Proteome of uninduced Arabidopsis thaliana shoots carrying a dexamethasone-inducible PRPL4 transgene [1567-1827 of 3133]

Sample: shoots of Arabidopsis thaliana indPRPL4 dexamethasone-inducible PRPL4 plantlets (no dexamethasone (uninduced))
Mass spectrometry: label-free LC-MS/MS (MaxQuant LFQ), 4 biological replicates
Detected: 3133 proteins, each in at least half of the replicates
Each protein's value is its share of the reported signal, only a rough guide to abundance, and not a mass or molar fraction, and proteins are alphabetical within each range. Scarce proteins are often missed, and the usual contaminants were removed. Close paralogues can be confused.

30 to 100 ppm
Long-chain-fatty-acid--[acyl-carrier-protein] ligase AEE15, chloroplastic (AAE15)
Acetate/butyrate--CoA ligase AAE7, peroxisomal (AAE7)
Indole-3-acetaldehyde oxidase (AAO2)
Acylamino-acid-releasing enzyme (AARE)
ABC transporter B family member 28 (ABCB28)
Protein ABCI7, chloroplastic (ABCI7)
Calcium-transporting ATPase 8, plasma membrane-type (ACA8)
Acyl-CoA-binding domain-containing protein 4 (ACBP4)
Acyl-coenzyme A oxidase 4, peroxisomal (ACX4)
Alanine--glyoxylate aminotransferase 2 homolog 1, mitochondrial (AGT2)
Protein AIG2 B (AIG2B)
AIG2-like protein B (AIG2LB)
Aminoaldehyde dehydrogenase ALDH10A9, peroxisomal (ALDH10A9)
Methylmalonate-semialdehyde dehydrogenase [acylating], mitochondrial (ALDH6B2)
Thiol protease aleurain (ALEU/At3g45310)
AP-1 complex subunit mu-2 (AP1M2)
Aspartic proteinase A1 (APA1)
Peptide chain release factor APG3, chloroplastic (APG3)
Aminopeptidase P1 (APP1)
Rac-like GTP-binding protein ARAC4 (ARAC4/ARAC5/ARAC3)
Acireductone dioxygenase 3 (ARD3/ARD2)
Actin-related protein 4 (ARP4)
Protein of unknown function (DUF1138) (AT1G01170)
Probable methyltransferase PMT8 (At1g04430)
Tetratricopeptide repeat (TPR)-like superfamily protein (AT1G04530.1)
RNI-like superfamily protein (At1g10510)
Predicted pyridoxal phosphate-dependent enzyme, YBL036C type (AT1G11930)
1-aminocyclopropane-1-carboxylate oxidase 3 (At1g12010)
Inosine-5'-monophosphate dehydrogenase 2 (At1g16350)
Alba DNA/RNA-binding protein (AT1G20220.1)
Alcohol dehydrogenase-like 1 (At1g22430)
Probable methyltransferase PMT18 (At1g33170)
Co-chaperone GrpE family protein (AT1G36390.2)
Polypyrimidine tract-binding protein homolog 3 (At1g43190)
Putative DNA-binding protein At1g48610 (At1g48610)
ARP protein (REF) (AT1G49670.1)
Protein of unknown function, DUF538 (At1g56580)
Major facilitator superfamily protein (AT1G64650)
Alcohol dehydrogenase-like 4 (At1g64710)
microsomal glutathione s-transferase, putative (AT1G65820)
P-loop containing nucleoside triphosphate hydrolases superfamily protein (At1g73110)
Endoglucanase 10 (At1g75680)
Prolyl oligopeptidase family protein (AT1G76140)
EP1-like glycoprotein 1 (At1g78820)
NADH dehydrogenase [ubiquinone] iron-sulfur protein 8-A, mitochondrial (At1g79010)
Molecular chaperone Hsp40/DnaJ family protein (AT1G80030)
homolog of Synechocystis YCF37 (AT2G23670.1)
Pathogenesis-related thaumatin superfamily protein (At2g28790)
FUNCTIONS IN: molecular_function unknown (AT2G30695)
NADH dehydrogenase [ubiquinone] 1 alpha subcomplex subunit 13-B (At2g33220)
Arginine biosynthesis bifunctional protein ArgJ, chloroplastic (At2g37500)
Thylakoid lumenal 15 kDa protein 1, chloroplastic (At2g44920)
Probable NADH dehydrogenase [ubiquinone] 1 alpha subcomplex subunit 12 (At3g03100)
DGCR14-related (At3g07790)
MD-2-related lipid recognition domain-containing protein / ML domain-containing protein (AT3G11780)
Single hybrid motif superfamily protein (AT3G15690.2)
transducin family protein / WD-40 repeat family protein (AT3G18860)
Alpha-mannosidase At3g26720 (At3g26720)
Protein of unknown function (DUF677) (AT3G28300.1)
Domain of unknown function (DUF3598) (AT3G29185)
unknown protein (At3g32930)
Protein of unknown function (DUF1350) (AT3G43540)
INVOLVED IN: protein processing (At3g44330)
protein tyrosine phosphatases (AT3G44620)
glutamate-ammonia ligases (At3g53180)
Cleavage and polyadenylation specificity factor (CPSF) A subunit protein (AT3G55220.1)
Cystathionine beta-lyase, chloroplastic (At3g57050)
Importin beta-like SAD2 homolog (At3g59020)
Nucleic acid-binding, OB-fold-like protein (At3g59980)
Coatomer subunit zeta-3 (At4g08520/At1g60970)
Beta-glucosidase, GBA2 type family protein (AT4G10060.1)
Aspartate--tRNA ligase 1, cytoplasmic (At4g26870)
SPFH/Band 7/PHB domain-containing membrane-associated protein family (At4g27585)
unknown protein (At4g30010)
SWIB/MDM2 domain superfamily protein (At4g34290)
Major facilitator superfamily protein (At4g34950)
DNAJ heat shock N-terminal domain-containing protein (AT4G39150)
H/ACA ribonucleoprotein complex subunit 2-like protein (At5g08180)
Translation factor GUF1 homolog, chloroplastic (At5g08650)
Putative glycosyl hydrolase of unknown function (DUF1680) (At5g12950)
Nascent polypeptide-associated complex subunit alpha-like protein 3 (At5g13850)
Tetratricopeptide repeat (TPR)-like superfamily protein (AT5G16280.2)
alpha/beta-Hydrolases superfamily protein (AT5G19290.1)
unknown protein (At5g24165)
tryptophan synthase beta type 2 (AT5G38530.1)
Cysteine--tRNA ligase 2, cytoplasmic (At5g38830)
Metal-dependent protein hydrolase (AT5G41970.1)
Glucan endo-1,3-beta-glucosidase 10 (At5g42100)
INVOLVED IN: biological_process unknown (At5g42765)
GDSL esterase/lipase At5g45950 (At5g45950)
NADH dehydrogenase [ubiquinone] 1 alpha subcomplex subunit 2 (At5g47890)
Probable protein phosphatase 2C 76 (At5g53140)
Probable bifunctional methylthioribulose-1-phosphate dehydratase/enolase-phosphatase E1 (At5g53850)
Translation initiation factor SUI1 family protein (AT5G54940.2)
NAD(P)-binding Rossmann-fold superfamily protein (At5g58490)
unknown protein (AT5G59613.2)
Zn-dependent exopeptidases superfamily protein (AT5G60160.1)
Chaperone protein dnaJ 2 (ATJ2)
Biotin carboxyl carrier protein of acetyl-CoA carboxylase 1, chloroplastic (BCCP1)
Beta-galactosidase 10 (BGAL10)
Beta-glucosidase 26, peroxisomal (BGLU26)
Serine/threonine-protein kinase BSK1 (BSK1)
Protein COFACTOR ASSEMBLY OF COMPLEX C SUBUNIT B CCB1, chloroplastic (CCB1)
Cinnamoyl-CoA reductase 1 (CCR1)
Protein CDI (CDI)
Cyclin-dependent kinase A-1 (CDKA-1)
Magnesium-chelatase subunit ChlI-2, chloroplastic (CHLI2)
NADH dehydrogenase [ubiquinone] 1 beta subcomplex subunit 9 (CIB22)
COP1-interactive protein 1 (CIP1)
Protein CHLOROPLAST J-LIKE DOMAIN 1, chloroplastic (CJD1)
110 kDa U5 small nuclear ribonucleoprotein component CLO (CLO)
ATP-dependent Clp protease proteolytic subunit 2, mitochondrial (CLPP2)
Cytochrome c oxidase subunit 2 (COX2)
Protein CHAPERONE-LIKE PROTEIN OF POR1, chloroplastic (CPP1)
Calreticulin-3 (CRT3)
Protein CURVATURE THYLAKOID 1C, chloroplastic (CURT1C)
Probable cytosolic oligopeptidase A (CYOP)
Peptidyl-prolyl cis-trans isomerase CYP20-1 (CYP20-1)
Cytochrome P450 83A1 (CYP83A1)
Cytochrome B5 isoform C (CYTB5-C)
D-amino-acid transaminase, chloroplastic (DAAT)
Glutathione S-transferase DHAR2 (DHAR2)
4-hydroxy-tetrahydrodipicolinate synthase 2, chloroplastic (DHDPS2/DHDPS1)
Protein DJ-1 homolog D (DJ1D)
Phragmoplastin DRP1E (DRP1E)
Dynamin-2A (DRP2A)
Mannosylglycoprotein endo-beta-mannosidase (EBM)
YTH domain-containing protein ECT2 (ECT2)
Leucine--tRNA ligase, chloroplastic/mitochondrial (EMB2369)
Tyrosine--tRNA ligase, chloroplastic/mitochondrial (EMB2768)
Protein EARLY-RESPONSIVE TO DEHYDRATION 7, chloroplastic (ERD7)
Protein FATTY ACID EXPORT 3, chloroplastic (FAX3)
Ferrochelatase-2, chloroplastic (FC2)
Peptidyl-prolyl cis-trans isomerase FKBP13, chloroplastic (FKBP13)
Peptidyl-prolyl cis-trans isomerase FKBP17-2, chloroplastic (FKBP17-2)
FLUCTUATING-LIGHT-ACCLIMATION protein 1, chloroplastic (FLAP1)
Bifunctional protein FolD 4, chloroplastic (FOLD4)
NADH dehydrogenase [ubiquinone] iron-sulfur protein 4, mitochondrial (FRO1)
Superoxide dismutase [Fe] 2, chloroplastic (FSD2)
Ferredoxin-thioredoxin reductase subunit A2, chloroplastic (FTRA2)
Fumarate hydratase 2 (FUM2)
Probable transmembrane GTPase FZO-like, chloroplastic (FZL)
Glyceraldehyde-3-phosphate dehydrogenase GAPCP1, chloroplastic (GAPCP1)
Gibberellin-regulated protein 14 (GASA14)
Epimerase family protein SDR39U1 homolog, chloroplastic (GC1)
Glutamate dehydrogenase 2 (GDH2)
Putative GDP-L-fucose synthase 2 (GER2)
Heterodimeric geranylgeranyl pyrophosphate synthase large subunit 1, chloroplastic (GGPPS1)
Germin-like protein subfamily 2 member 1 (GLP4)
GCN5-related N-acetyltransferase 8 (GNAT8)
Probable glutathione peroxidase 2 (GPX2)
Probable phospholipid hydroperoxide glutathione peroxidase 6, mitochondrial (GPX6)
Glutaredoxin-C5, chloroplastic (GRXC5)
Monothiol glutaredoxin-S12, chloroplastic (GRXS12)
2-hydroxyacyl-CoA lyase (HACL)
Thioredoxin-like protein HCF164, chloroplastic (HCF164)
Histone deacetylase HDT2 (HDT2)
Glutamyl-tRNA reductase 1, chloroplastic (HEMA1)
Beta-hexosaminidase 3 (HEXO3)
Hydroxymethylglutaryl-CoA synthase (HMGS)
Hsp70-Hsp90 organizing protein 2 (HOP2)
Chloroplastic import inner membrane translocase subunit HP30-2 (HP30-2)
Heat shock 70 kDa protein 15 (HSP70-15)
Heat shock 70 kDa protein 2 (HSP70-2/HSP70-18)
3-deoxy-manno-octulosonate cytidylyltransferase, mitochondrial (KDSB)
Protein LOW PSII ACCUMULATION 1, chloroplastic (LPA1)
[Fructose-bisphosphate aldolase]-lysine N-methyltransferase, chloroplastic (LSMT-L)
Non-specific lipid transfer protein GPI-anchored 6 (LTPG6)
Diaminopimelate decarboxylase 1, chloroplastic (LYSA1)
Protein mago nashi homolog (MAGO)
Methylthioalkylmalate synthase 1, chloroplastic (MAM1)
Multiprotein-bridging factor 1b (MBF1B)
Mitogen-activated protein kinase kinase 2 (MKK2)
MLP-like protein 28 (MLP28)
Probable steroid-binding protein 3 (MP3)
Mitogen-activated protein kinase 6 (MPK6)
Membrane steroid-binding protein 1 (MSBP1)
5'-methylthioadenosine nucleosidase (MTN1)
NAD(P)H-quinone oxidoreductase subunit 5, chloroplastic (ndhF)
Cysteine desulfurase 1, chloroplastic (NFS2)
Cysteine desulfurase, mitochondrial (NIFS1)
Nodulin-related protein 1 (NRP1)
Outer envelope pore protein 16-3, chloroplastic/mitochondrial (OEP163)
Dolichyl-diphosphooligosaccharide--protein glycosyltransferase subunit 1B (OST1B)
Probable dolichyl-diphosphooligosaccharide--protein glycosyltransferase subunit 3B (OST3B)
Lysine--tRNA ligase, chloroplastic/mitochondrial (OVA5)
Glutamine--tRNA ligase, cytoplasmic (OVA9)
Protein IN CHLOROPLAST ATPASE BIOGENESIS, chloroplastic (PAB)
Probable plastid-lipid-associated protein 9, chloroplastic (PAP9)
Bifunctional aspartate aminotransferase and glutamate/aspartate-prephenate aminotransferase (PAT)
Anthranilate phosphoribosyltransferase, chloroplastic (PAT1)
Proteasome subunit beta type-7-A (PBB1)
Pyruvate decarboxylase 2 (PDC2)
Protein disulfide-isomerase 5-2 (PDIL5-2)
Peroxidase 31 (PER31)
Universal stress protein PHOS34 (PHOS34)
Protein arginine N-methyltransferase 1.5 (PMRT15)
Photosynthetic NDH subunit of lumenal location 1, chloroplastic (PNSL1)
Photosynthetic NDH subunit of lumenal location 4, chloroplastic (PNSL4)
PsbP domain-containing protein 3, chloroplastic (PPD3)
PsbP domain-containing protein 5, chloroplastic (PPD5)
Phosphoenolpyruvate/phosphate translocator 1, chloroplastic (PPT1)
PRA1 family protein F3 (PRA1F3)
Photosystem II reaction center PSB28 protein, chloroplastic (PSB28)
Probable glucan 1,3-alpha-glucosidase (PSL5)
Large ribosomal subunit protein cL38 (PSRP6)
Protein PLASTID TRANSCRIPTIONALLY ACTIVE 10 (PTAC10)
Pentatricopeptide repeat-containing protein At1g74850, chloroplastic (PTAC2)
Protein-tyrosine-phosphatase PTP1 (PTP1)
Phosphoribosylamine--glycine ligase, chloroplastic (PUR2)
Phosphoribosylaminoimidazole-succinocarboxamide synthase, chloroplastic (PUR7)
Dihydropyrimidine dehydrogenase (NADP(+)), chloroplastic (PYD1)
Tetratricopeptide repeat domain-containing protein PYG7, chloroplastic (PYG7)
Ras-related protein RABA1c (RABA1C)
Ras-related protein RABA4b (RABA4B)
Ras-related protein RABE1c (RABE1C)
RAN GTPase-activating protein 1 (RANGAP1)
Polyadenylate-binding protein RBP45C (RBP45C)
Probable galactinol--sucrose galactosyltransferase 6 (RFS6)
DEAD-box ATP-dependent RNA helicase 37 (RH37)
Trifunctional UDP-glucose 4,6-dehydratase/UDP-4-keto-6-deoxy-D-glucose 3,5-epimerase/UDP-4-keto-L-rhamnose-reductase RHM2 (RHM2)
Bifunctional riboflavin biosynthesis protein RIBA 1, chloroplastic (RIBA1)
Probable inactive receptor kinase At1g48480 (RKL1)
Large ribosomal subunit protein uL13w (RPL13AD)
Large ribosomal subunit protein uL23cz/uL23cy (rpl23-A)
Large ribosomal subunit protein bL32c (rpl32)
DNA-directed RNA polymerase subunit beta (rpoB)
Large ribosomal subunit protein P1y (RPP1C)
Small ribosomal subunit protein eS21z (RPS21B)
Reticulon-like protein B5 (RTNLB5)
Serine carboxypeptidase 24 (SCPL24)
Preprotein translocase subunit SCY1, chloroplastic (SCY1)
Succinate dehydrogenase subunit 6, mitochondrial (SDH6)
Galactolipid galactosyltransferase SFR2, chloroplastic (SFR2)
Protein SGT1 homolog B (SGT1B)
Small nuclear ribonucleoprotein SmD3b (SMD3B)
Cytosolic sulfotransferase 17 (SOT17)
Serine/arginine-rich splicing factor SR34A (SR34A)
Protein STRICTOSIDINE SYNTHASE-LIKE 4 (SSL4)
Sugar transport protein 1 (STP1)
Small ubiquitin-related modifier 1 (SUMO1)
Sec-independent protein translocase protein TATB, chloroplastic (TATB)
Protein TRIGALACTOSYLDIACYLGLYCEROL 2, chloroplastic (TGD2)
Putative myrosinase 3 (TGG3)
Translocase of chloroplast 34, chloroplastic (TOC34)
Mitochondrial import receptor subunit TOM20-2 (TOM20-2)
Thioredoxin H2 (TRX2)
Thioredoxin H5 (TRX5)
Tubulin beta-8 chain (TUBB8)
Tubulin beta-9 chain (TUBB9)
Oligouridylate-binding protein 1C (UBP1C/UBP1B/UBP1A)
Ubiquitin carboxyl-terminal hydrolase 6 (UBP6)
Cytochrome b-c1 complex subunit 8-2, mitochondrial (UCRQ-2/UCRQ-1)
Cytochrome b-c1 complex subunit 10, mitochondrial (UCRY)
UDP-glucose 6-dehydrogenase 4 (UGD4)
UDP-glycosyltransferase 85A1 (UGT85A1)
Mitochondrial outer membrane protein porin 4 (VDAC4)
V-type proton ATPase subunit d1 (VHA-d1)
WPP domain-containing protein 2 (WPP2)
Xylulose kinase 2 (XK2)
Photosystem I assembly protein Ycf4 (ycf4)